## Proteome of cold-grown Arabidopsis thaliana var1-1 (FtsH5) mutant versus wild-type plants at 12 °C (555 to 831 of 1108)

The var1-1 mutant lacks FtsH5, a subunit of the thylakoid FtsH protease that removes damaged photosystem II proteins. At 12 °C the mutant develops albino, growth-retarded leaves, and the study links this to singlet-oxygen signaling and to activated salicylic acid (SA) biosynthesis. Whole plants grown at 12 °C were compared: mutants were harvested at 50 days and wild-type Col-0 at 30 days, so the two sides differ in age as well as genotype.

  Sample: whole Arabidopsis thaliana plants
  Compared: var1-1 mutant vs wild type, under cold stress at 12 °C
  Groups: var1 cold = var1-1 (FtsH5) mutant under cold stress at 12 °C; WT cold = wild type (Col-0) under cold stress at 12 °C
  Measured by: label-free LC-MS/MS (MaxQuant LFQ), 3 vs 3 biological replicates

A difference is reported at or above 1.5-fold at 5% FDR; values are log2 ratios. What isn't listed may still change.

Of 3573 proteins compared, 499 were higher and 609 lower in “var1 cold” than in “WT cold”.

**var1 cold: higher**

| gene name | name | log2 ratio | consistent replicates |
| --- | --- | --- | --- |
| At1g30700 | Berberine bridge enzyme-like 8 | +1.2 | 3/3 |
| At1g02335 | Germin-like protein subfamily 2 member 2 | +1.2 | 3/3 |
| At3g45770 | Enoyl-[acyl-carrier-protein] reductase, mitochondrial | +1.2 | 3/3 |
| PDIL1-1 | Protein disulfide isomerase-like 1-1 | +1.2 | 3/3 |
| SDH1-1 | Succinate dehydrogenase [ubiquinone] flavoprotein subunit 1, mitochondrial | +1.2 | 3/3 |
| At5g18400 | Anamorsin homolog | +1.2 | 3/3 |
| NIT3 | Nitrilase 3 | +1.2 | 3/3 |
| AIG2LC | AIG2-like protein C | +1.2 | 2/2 |
| APXS | L-ascorbate peroxidase S, chloroplastic/mitochondrial | +1.2 | 3/3 |
| CYP72A11 | Cytochrome P450 72A11 | +1.2 | 3/3 |
| CRRSP38 | Cysteine-rich repeat secretory protein 38 | +1.2 | 3/3 |
| At5g16930 | AAA-type ATPase family protein | +1.2 | 3/3 |
| GLT1 | Glutamate synthase 1 [NADH], chloroplastic | +1.1 | 3/3 |
| LKR/SDH | Alpha-aminoadipic semialdehyde synthase | +1.1 | 3/3 |
| 4CLL7 | 4-coumarate--CoA ligase-like 7 | +1.1 | 3/3 |
| At2g20020 | CRS2-associated factor 1, chloroplastic | +1.1 | 2/2 |
| GSTU16 | Glutathione S-transferase U16 | +1.1 | 3/3 |
| At4g13360 | 3-hydroxyisobutyryl-CoA hydrolase-like protein 3, mitochondrial | +1.1 | 3/3 |
| At4g32130 | ER membrane protein complex subunit 7 homolog | +1.1 | 3/3 |
| BRO1 | Vacuolar-sorting protein BRO1 | +1.1 | 3/3 |
| LACS6 | Long chain acyl-CoA synthetase 6, peroxisomal | +1.1 | 3/3 |
| PGM2 | Probable 2,3-bisphosphoglycerate-independent phosphoglycerate mutase 2 | +1.1 | 3/3 |
| UGE1 | Bifunctional UDP-glucose 4-epimerase and UDP-xylose 4-epimerase 1 | +1.1 | 3/3 |
| ECH2 | Enoyl-CoA hydratase 2, peroxisomal | +1.1 | 3/3 |
| TPS8 | Probable alpha,alpha-trehalose-phosphate synthase [UDP-forming] 8 | +1.1 | 3/3 |
| TIL | Temperature-induced lipocalin-1 | +1.1 | 3/3 |
| At1g60420 | Probable nucleoredoxin 1 | +1.1 | 3/3 |
| At5g44390 | Berberine bridge enzyme-like 25 | +1.1 | 3/3 |
| GPX6 | Probable phospholipid hydroperoxide glutathione peroxidase 6, mitochondrial | +1.1 | 3/3 |
| AGAL3 | Alpha-galactosidase 3 | +1.1 | 3/3 |
| ALDH10A9 | Aminoaldehyde dehydrogenase ALDH10A9, peroxisomal | +1.1 | 3/3 |
| TRA2 | Aldolase-type TIM barrel family protein | +1.1 | 3/3 |
| ANN1 | Annexin D1 | +1.1 | 3/3 |
| NQR | ARP protein | +1.1 | 3/3 |
| STIC2 | Nucleoid-associated protein At2g24020, chloroplastic | +1.1 | 3/3 |
| TOPTELOMERE.1 | AT5G01010 protein | +1.1 | 3/3 |
| ATUSP | AT3g53990 | +1.1 | 3/3 |
| MAP1B | Methionine aminopeptidase 1B, chloroplastic | +1.1 | 3/3 |
| VPS29 | Vacuolar protein sorting-associated protein 29 | +1.1 | 3/3 |
| At3g03980 | NADPH-dependent aldehyde reductase-like protein, chloroplastic | +1.1 | 3/3 |
| At5g24810 | ABC1 family protein | +1.1 | 2/2 |
| ChlADR2 | NADPH-dependent aldehyde reductase 2, chloroplastic | +1.1 | 3/3 |
| NDC1 | Alternative NAD(P)H-ubiquinone oxidoreductase C1, chloroplastic/mitochondrial | +1.1 | 3/3 |
| FKBP42 | Peptidyl-prolyl cis-trans isomerase FKBP42 | +1.0 | 2/2 |
| At1g49750 | At1g49750 | +1.0 | 3/3 |
| At2g25910 | 3'-5' exonuclease domain-containing protein / K homology domain-containing protein / KH domain-containing protein | +1.0 | 3/3 |
| At1g05350 | Ubiquitin-like modifier-activating enzyme 5 | +1.0 | 3/3 |
| BAM1 | Beta-amylase 1, chloroplastic | +1.0 | 3/3 |
| SPPA | Serine protease SPPA, chloroplastic | +1.0 | 3/3 |
| At3g13800 | Metallo-hydrolase/oxidoreductase superfamily protein | +1.0 | 3/3 |
| RD29A | Low-temperature-induced 78 kDa protein | +1.0 | 3/3 |
| PRXIIB | Peroxiredoxin-2B | +1.0 | 3/3 |
| ADH1 | Alcohol dehydrogenase class-P | +1.0 | 3/3 |
| GRXC2 | Glutaredoxin-C2 | +1.0 | 3/3 |
| XBCP3 | At1g09850 | +1.0 | 3/3 |
| EXA1 | Protein ESSENTIAL FOR POTEXVIRUS ACCUMULATION 1 | +1.0 | 3/3 |
| TIF3K1 | Eukaryotic translation initiation factor 3 subunit K | +1.0 | 3/3 |
| PAL3 | Phenylalanine ammonia-lyase 3 | +1.0 | 3/3 |
| IAR4 | Pyruvate dehydrogenase E1 component subunit alpha-2, mitochondrial | +1.0 | 3/3 |
| CSY2 | Citrate synthase 2, peroxisomal | +1.0 | 3/3 |
| GLY3 | Persulfide dioxygenase ETHE1 homolog, mitochondrial | +1.0 | 3/3 |
| ACO2 | Aconitate hydratase 2, mitochondrial | +1.0 | 3/3 |
| PCS1 | Glutathione gamma-glutamylcysteinyltransferase 1 | +1.0 | 3/3 |
| At2g03510 | Expressed protein | +1.0 | 3/3 |
| At5g14590 | Isocitrate dehydrogenase [NADP], chloroplastic/mitochondrial | +1.0 | 3/3 |
| QCR9 | Cytochrome b-c1 complex subunit 9, mitochondrial | +1.0 | 3/3 |
| PURA1 | Transcription factor Pur-alpha 1 | +1.0 | 3/3 |
| At1g27020 | 2-oxoadipate dioxygenase/decarboxylase | +1.0 | 3/3 |
| At1g06690 | Uncharacterized oxidoreductase At1g06690, chloroplastic | +1.0 | 3/3 |
| CYP19-1 | Peptidyl-prolyl cis-trans isomerase CYP19-1 | +1.0 | 3/3 |
| At5g20655 | Vacuolar membrane protease | +1.0 | 3/3 |
| BIP1 | Heat shock 70 kDa protein BIP1 | +1.0 | 3/3 |
| ARA1 | L-arabinokinase | +1.0 | 3/3 |
| Mge2 | GrpE protein homolog 2, mitochondrial | +1.0 | 3/3 |
| MQJ2.6 | Cinnamoyl-CoA reductase-like protein | +1.0 | 3/3 |
| KIN11 | SNF1-related protein kinase catalytic subunit alpha KIN11 | +0.9 | 3/3 |
| CSY4 | Citrate synthase 4, mitochondrial | +0.9 | 3/3 |
| PBD1 | Proteasome subunit beta type-2-A | +0.9 | 2/2 |
| IVD | Isovaleryl-CoA dehydrogenase, mitochondrial | +0.9 | 3/3 |
| At3g12800 | Peroxisomal 2,4-dienoyl-CoA reductase [(3E)-enoyl-CoA-producing] | +0.9 | 3/3 |
| At3g24170 | Glutathione reductase, cytosolic | +0.9 | 3/3 |
| PVA12 | Vesicle-associated protein 1-2 | +0.9 | 3/3 |
| NTF2B | Nuclear transport factor 2B | +0.9 | 3/3 |
| NSP4 | Thiohydroximate-O-sulfate sulfur/sulfate-lyase (nitrile-forming) NSP4 | +0.9 | 3/3 |
| LYM2 | LysM domain-containing GPI-anchored protein 2 | +0.9 | 3/3 |
| MUF9.9 | Protein transport protein Sec61 subunit beta | +0.9 | 3/3 |
| PDC2 | Pyruvate decarboxylase 2 | +0.9 | 3/3 |
| G6PD5 | Glucose-6-phosphate 1-dehydrogenase 5, cytoplasmic | +0.9 | 3/3 |
| UBP14 | Ubiquitin carboxyl-terminal hydrolase 14 | +0.9 | 3/3 |
| PREP1 | Presequence protease 1, chloroplastic/mitochondrial | +0.9 | 3/3 |
| At5g03905 | Iron-sulfur assembly protein IscA-like 2, mitochondrial | +0.9 | 3/3 |
| F22D16.19 | F22D16.19 protein | +0.9 | 3/3 |
| RABD2B | Ras-related protein RABD2b | +0.9 | 3/3 |
| CuAOzeta | Amine oxidase [copper-containing] zeta, peroxisomal | +0.9 | 3/3 |
| At4g38790 | ER lumen protein retaining receptor family protein | +0.9 | 3/3 |
| FLDH | NAD(P)-binding Rossmann-fold superfamily protein | +0.9 | 3/3 |
| NTF2A | Nuclear transport factor 2A | +0.9 | 3/3 |
| AIM1 | Peroxisomal fatty acid beta-oxidation multifunctional protein AIM1 | +0.9 | 3/3 |
| At1g52360 | Coatomer subunit beta'-2 | +0.9 | 3/3 |
| TYW1 | S-adenosyl-L-methionine-dependent tRNA 4-demethylwyosine synthase | +0.9 | 3/3 |
| PER69 | Peroxidase 69 | +0.9 | 3/3 |
| JAL11 | Jacalin-related lectin 11 | +0.9 | 3/3 |
| GRXC4 | Glutaredoxin-C4 | +0.9 | 3/3 |
| NAD-ME1 | NAD-dependent malic enzyme 1, mitochondrial | +0.9 | 3/3 |
| GSTF9 | Glutathione S-transferase F9 | +0.9 | 3/3 |
| SDH2-2 | Succinate dehydrogenase [ubiquinone] iron-sulfur subunit 2, mitochondrial | +0.9 | 3/3 |
| HACL | 2-hydroxyacyl-CoA lyase | +0.9 | 3/3 |
| PDIL2-3 | Protein disulfide-isomerase 2-3 | +0.9 | 3/3 |
| At2g33845 | Expressed protein | +0.9 | 3/3 |
| F26G5_50 | At3g44100 | +0.9 | 3/3 |
| SCPL49 | Serine carboxypeptidase-like 49 | +0.9 | 3/3 |
| At3g02770 | Putative 4-hydroxy-4-methyl-2-oxoglutarate aldolase 1 | +0.9 | 3/3 |
| HER2 | AT5g63620/MBK5_9 | +0.9 | 3/3 |
| AAE13 | Malonate--CoA ligase | +0.9 | 3/3 |
| ALDH6B2 | Methylmalonate-semialdehyde dehydrogenase [acylating], mitochondrial | +0.9 | 3/3 |
| At2g21250 | NAD(P)-linked oxidoreductase superfamily protein | +0.8 | 3/3 |
| PLAT1 | PLAT domain-containing protein 1 | +0.8 | 3/3 |
| KRATOS | Transmembrane protein | +0.8 | 3/3 |
| PED1 | 3-ketoacyl-CoA thiolase 2, peroxisomal | +0.8 | 3/3 |
| SEH | soluble epoxide hydrolase | +0.8 | 3/3 |
| GSDA | Guanosine deaminase | +0.8 | 3/3 |
| MDAR1 | Monodehydroascorbate reductase 1, peroxisomal | +0.8 | 3/3 |
| MKK2 | Mitogen-activated protein kinase kinase 2 | +0.8 | 3/3 |
| LEA14 | Probable desiccation-related protein LEA14 | +0.8 | 3/3 |
| SDH5 | Succinate dehydrogenase subunit 5, mitochondrial | +0.8 | 3/3 |
| SOX | Sulfite oxidase | +0.8 | 3/3 |
| F18E5.200 | AT4g21580/F18E5_200 | +0.8 | 3/3 |
| BGLU26 | Beta-glucosidase 26, peroxisomal | +0.8 | 3/3 |
| At5g42220 | AT5g42220/K5J14_2 | +0.8 | 3/3 |
| ERF1-1 | Eukaryotic peptide chain release factor subunit 1-1 | +0.8 | 3/3 |
| ORP3C | Oxysterol-binding protein-related protein 3C | +0.8 | 3/3 |
| NRPB2 | DNA-directed RNA polymerase II subunit 2 | +0.8 | 3/3 |
| OXR5 | TLD-domain containing nucleolar protein | +0.8 | 3/3 |
| GYRA | DNA gyrase subunit A, chloroplastic/mitochondrial | +0.8 | 3/3 |
| FER1 | Ferritin-1, chloroplastic | +0.8 | 3/3 |
| SUFE1 | SufE-like protein 1, chloroplastic/mitochondrial | +0.8 | 3/3 |
| LEC | Lectin-like protein LEC | +0.8 | 3/3 |
| GH3.17 | Indole-3-acetic acid-amido synthetase GH3.17 | +0.8 | 3/3 |

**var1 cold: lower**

| gene name | protein | log2 ratio | consistent replicates |
| --- | --- | --- | --- |
| rps3 | Small ribosomal subunit protein uS3c | -1.5 | 3/3 |
| PPC2 | Phosphoenolpyruvate carboxylase 2 | -1.5 | 3/3 |
| PIP2-1 | Aquaporin PIP2-1 | -1.5 | 3/3 |
| At2g45180 | At2g45180 | -1.5 | 3/3 |
| PER45 | Peroxidase 45 | -1.5 | 3/3 |
| XTH4 | Xyloglucan endotransglucosylase/hydrolase protein 4 | -1.5 | 3/3 |
| ACA8 | Calcium-transporting ATPase 8, plasma membrane-type | -1.5 | 3/3 |
| PIP1-1 | Aquaporin PIP1-1 | -1.5 | 3/3 |
| ATHA2-1 | F17A17.37 protein | -1.4 | 3/3 |
| ACT3/ACT1 | Actin-3 | -1.4 | 3/3 |
| CYP38 | Peptidyl-prolyl cis-trans isomerase CYP38, chloroplastic | -1.4 | 3/3 |
| ATAB2 | Protein TAB2 homolog, chloroplastic | -1.4 | 3/3 |
| MIF21.11 | indole-3-glycerol-phosphate synthase | -1.4 | 3/3 |
| PER32 | Peroxidase 32 | -1.4 | 3/3 |
| F17A17.1 | Putative ribulose-1,5-bisphosphate carboxylase/oxygenase small subunit N-methyltransferase I | -1.4 | 3/3 |
| RPL17 | Large ribosomal subunit protein bL17c | -1.4 | 3/3 |
| RPL13 | Large ribosomal subunit protein uL13c | -1.4 | 3/3 |
| rps18 | Small ribosomal subunit protein bS18c | -1.4 | 3/3 |
| AOR | NADPH-dependent alkenal/one oxidoreductase, chloroplastic | -1.4 | 3/3 |
| PAE11 | Pectin acetylesterase 11 | -1.4 | 3/3 |
| CURT1A | Protein CURVATURE THYLAKOID 1A, chloroplastic | -1.4 | 3/3 |
| AHASS2 | Acetolactate synthase small subunit 2, chloroplastic | -1.4 | 3/3 |
| PAP4 | Probable plastid-lipid-associated protein 4, chloroplastic | -1.4 | 3/3 |
| RPS9 | Small ribosomal subunit protein uS9c | -1.4 | 3/3 |
| At1g52510 | Alpha/beta-Hydrolases superfamily protein | -1.4 | 3/3 |
| REM19 | B3 domain-containing protein REM19 | -1.4 | 3/3 |
| GDCST | Aminomethyltransferase, mitochondrial | -1.4 | 3/3 |
| rps2 | Small ribosomal subunit protein uS2c | -1.4 | 3/3 |
| Y3IP1 | Ycf3-interacting protein 1, chloroplastic | -1.4 | 2/2 |
| rps11 | Small ribosomal subunit protein uS11c | -1.4 | 3/3 |
| LPA2 | Protein LPA2 | -1.4 | 3/3 |
| STR4 | Rhodanese-like domain-containing protein 4, chloroplastic | -1.4 | 3/3 |
| At3g20680 | AT3g20680/F3H11_7 | -1.4 | 3/3 |
| rps8 | Small ribosomal subunit protein uS8c | -1.4 | 3/3 |
| AK2 | Aspartokinase 2, chloroplastic | -1.4 | 2/2 |
| SBE2.1 | 1,4-alpha-glucan-branching enzyme 2-1, chloroplastic/amyloplastic | -1.4 | 2/2 |
| At1g32160 | At1g32160/F3C3_6 | -1.3 | 2/2 |
| RPL15 | Large ribosomal subunit protein uL15c | -1.3 | 3/3 |
| CHLI2 | Magnesium-chelatase subunit ChlI-2, chloroplastic | -1.3 | 3/3 |
| ABCG11 | ABC transporter G family member 11 | -1.3 | 2/2 |
| PME18 | Pectinesterase/pectinesterase inhibitor 18 | -1.3 | 3/3 |
| At5g47190 | Large ribosomal subunit protein bL19cy | -1.3 | 3/3 |
| ACLA-1 | ATP-citrate synthase alpha chain protein 1 | -1.3 | 3/3 |
| DAPB3 | Dihydrodipicolinate reductase-like protein CRR1, chloroplastic | -1.3 | 2/2 |
| OSCA3.1 | Hyperosmolality-gated Ca2+ permeable channel 3.1 | -1.3 | 3/3 |
| RPL5 | Large ribosomal subunit protein uL5c | -1.3 | 3/3 |
| UREG | Urease accessory protein G | -1.3 | 2/2 |
| At5g11420 | BIIDXI-like protein At5g11420 | -1.3 | 2/2 |
| HON5 | At1g48620 | -1.3 | 3/3 |
| PGMP | Phosphoglucomutase, chloroplastic | -1.3 | 3/3 |
| RPL28 | Large ribosomal subunit protein bL28c | -1.3 | 3/3 |
| PYG7 | Tetratricopeptide repeat domain-containing protein PYG7, chloroplastic | -1.3 | 3/3 |
| FPS1 | Farnesyl pyrophosphate synthase 1, mitochondrial | -1.3 | 3/3 |
| PAE12 | Pectin acetylesterase 12 | -1.3 | 2/2 |
| SCPL24 | Serine carboxypeptidase 24 | -1.3 | 3/3 |
| PSA3 | Photosystem I assembly factor PSA3, chloroplastic | -1.3 | 3/3 |
| RPS17 | Small ribosomal subunit protein uS17c | -1.3 | 3/3 |
| FAP3 | Fatty-acid-binding protein 3, chloroplastic | -1.3 | 2/2 |
| F11F8_15 | FAD/NAD(P)-binding oxidoreductase family protein | -1.3 | 2/2 |
| ARASP | Membrane metalloprotease ARASP, chloroplastic | -1.3 | 2/2 |
| FTIP4 | FT-interacting protein 4 | -1.3 | 3/3 |
| BGLU44 | Beta-glucosidase 44 | -1.3 | 3/3 |
| PIP1.4 | Probable aquaporin PIP1-4 | -1.3 | 3/3 |
| AAE7 | Acetate/butyrate--CoA ligase AAE7, peroxisomal | -1.3 | 3/3 |
| FBA2 | Fructose-bisphosphate aldolase 2, chloroplastic | -1.3 | 3/3 |
| RPL3A | Large ribosomal subunit protein uL3c | -1.3 | 3/3 |
| GLO2 | Glycolate oxidase 2 | -1.2 | 3/3 |
| FTSH1 | ATP-dependent zinc metalloprotease FTSH 1, chloroplastic | -1.2 | 3/3 |
| THF1 | Protein THYLAKOID FORMATION 1, chloroplastic | -1.2 | 3/3 |
| AED3 | Aspartyl protease AED3 | -1.2 | 3/3 |
| HEMA1 | Glutamyl-tRNA reductase 1, chloroplastic | -1.2 | 3/3 |
| NPF2.10 | Protein NRT1/ PTR FAMILY 2.10 | -1.2 | 2/2 |
| LSMT-L | [Fructose-bisphosphate aldolase]-lysine N-methyltransferase, chloroplastic | -1.2 | 3/3 |
| ENODL17 | Early nodulin-like protein 17 | -1.2 | 3/3 |
| SKL1 | Probable inactive shikimate kinase like 1, chloroplastic | -1.2 | 3/3 |
| At1g63810 | Nucleolar protein | -1.2 | 2/2 |
| ATGLSA2 | Cell division related protein-like | -1.2 | 3/3 |
| At5g13980 | Probable alpha-mannosidase At5g13980 | -1.2 | 3/3 |
| At5g51010 | Rubredoxin-like superfamily protein | -1.2 | 3/3 |
| CYFBP | Fructose-1,6-bisphosphatase, cytosolic | -1.2 | 3/3 |
| MRL1 | Pentatricopeptide repeat-containing protein MRL1, chloroplastic | -1.2 | 3/3 |
| RE | Protein RETICULATA, chloroplastic | -1.2 | 2/2 |
| MLP423 | MLP-like protein 423 | -1.2 | 3/3 |
| At4g39880 | Large ribosomal subunit protein uL23m | -1.2 | 3/3 |
| RD21C | Probable cysteine protease RD21C | -1.2 | 3/3 |
| MES2 | Methylesterase 2 | -1.2 | 3/3 |
| At2g10940 | At2g10940/F15K19.1 | -1.2 | 3/3 |
| RPL6 | Large ribosomal subunit protein uL6c | -1.2 | 3/3 |
| ALDH22A1 | Aldehyde dehydrogenase 22A1 | -1.2 | 2/2 |
| WDL5 | Protein WVD2-like 5 | -1.2 | 2/2 |
| At1g01080 | RNA-binding (RRM/RBD/RNP motifs) family protein | -1.2 | 3/3 |
| OASB | Cysteine synthase, chloroplastic/chromoplastic | -1.2 | 3/3 |
| PGK1 | Phosphoglycerate kinase 1, chloroplastic | -1.2 | 3/3 |
| HCF173 | Protein HIGH CHLOROPHYLL FLUORESCENCE PHENOTYPE 173, chloroplastic | -1.2 | 3/3 |
| RPS31 | Small ribosomal subunit protein bTHXc | -1.2 | 3/3 |
| FKBP12 | Peptidyl-prolyl cis-trans isomerase FKBP12 | -1.2 | 3/3 |
| rpl32 | Large ribosomal subunit protein bL32c | -1.2 | 3/3 |
| At4g23670 | AT4G23670 protein | -1.2 | 3/3 |
| GLO1 | Glycolate oxidase 1 | -1.2 | 3/3 |
| ISPD | 2-C-methyl-D-erythritol 4-phosphate cytidylyltransferase, chloroplastic | -1.2 | 3/3 |
| HEME1 | Uroporphyrinogen decarboxylase 1, chloroplastic | -1.2 | 3/3 |
| PAB | Protein IN CHLOROPLAST ATPASE BIOGENESIS, chloroplastic | -1.2 | 3/3 |
| CER2 | Protein ECERIFERUM 2 | -1.2 | 3/3 |
| PMP22 | Peroxisomal membrane protein PMP22 | -1.2 | 3/3 |
| IMPL1 | Phosphatase IMPL1, chloroplastic | -1.2 | 3/3 |
| At3g05730 | Defensin-like protein 205 | -1.2 | 3/3 |
| BCA4 | Beta carbonic anhydrase 4 | -1.1 | 3/3 |
| rpl14 | Large ribosomal subunit protein uL14c | -1.1 | 3/3 |
| RLK902 | Probable inactive receptor kinase RLK902 | -1.1 | 3/3 |
| PIP2-7 | Aquaporin PIP2-7 | -1.1 | 3/3 |
| MDAR4 | Monodehydroascorbate reductase 4, peroxisomal | -1.1 | 3/3 |
| APG | GDSL esterase/lipase APG | -1.1 | 3/3 |
| BOU | Mitochondrial carnitine/acylcarnitine carrier-like protein | -1.1 | 3/3 |
| XYL1 | Alpha-xylosidase 1 | -1.1 | 3/3 |
| PAP29 | Probable inactive purple acid phosphatase 29 | -1.1 | 3/3 |
| ACIP1 | Ankyrin repeat 30A-like protein (DUF662) | -1.1 | 2/2 |
| RPL29 | Large ribosomal subunit protein uL29c | -1.1 | 3/3 |
| CBBY | CBBY-like protein | -1.1 | 3/3 |
| rpl22 | Large ribosomal subunit protein uL22c | -1.1 | 3/3 |
| ARASP2 | Probable membrane metalloprotease ARASP2, chloroplastic | -1.1 | 3/3 |
| At5g65840 | Thioredoxin superfamily protein | -1.1 | 3/3 |
| At5g08650 | Translation factor GUF1 homolog, chloroplastic | -1.1 | 3/3 |
| At1g54500 | At1g54500/F20D21_31 | -1.1 | 2/2 |
| BCAT5 | Branched-chain-amino-acid aminotransferase 5, chloroplastic | -1.1 | 3/3 |
| ZEP | Zeaxanthin epoxidase, chloroplastic | -1.1 | 3/3 |
| VAMP713 | Vesicle-associated membrane protein 713 | -1.1 | 2/2 |
| DXR | 1-deoxy-D-xylulose 5-phosphate reductoisomerase, chloroplastic | -1.1 | 3/3 |
| At5g42100 | Glucan endo-1,3-beta-glucosidase 10 | -1.1 | 2/2 |
| GBPL3 | Guanylate-binding family protein | -1.1 | 3/3 |
| At4g32590 | 2Fe-2S ferredoxin-like superfamily protein | -1.1 | 2/2 |
| LIL3.1 | Light-harvesting complex-like protein 3 isotype 1, chloroplastic | -1.1 | 3/3 |
| VDE1 | Violaxanthin de-epoxidase, chloroplastic | -1.1 | 3/3 |
| IF3-2/IF3-4 | Translation initiation factor IF3-2, chloroplastic | -1.1 | 3/3 |
| At1g17220 | Translation initiation factor IF-2, chloroplastic | -1.1 | 3/3 |
| At3g25700 | At3g25700 | -1.1 | 2/2 |
| APR2/APR3/APR1 | 5'-adenylylsulfate reductase 2, chloroplastic | -1.1 | 3/3 |
| LTPG6 | Non-specific lipid transfer protein GPI-anchored 6 | -1.1 | 3/3 |
| ycf2-A | Protein Ycf2 | -1.0 | 2/2 |
| FAD6 | Omega-6 fatty acid desaturase, chloroplastic | -1.0 | 3/3 |